PS 16:0_20:5

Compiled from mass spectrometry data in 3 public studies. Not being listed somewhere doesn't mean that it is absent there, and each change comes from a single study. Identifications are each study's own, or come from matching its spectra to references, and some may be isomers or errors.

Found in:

- liver (Mus musculus) | 3 studies
- kidney (Mus musculus) | 1 study
- liver tumor (Mus musculus) | 1 study

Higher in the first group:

- kidney of 8-10 week old male C57BL/6J mice; Fads2 knockout vs wild type: 3.2x (n=3)
- liver of 8-10 week old male C57BL/6J mice; Fads2 knockout vs wild type: 2x (n=3)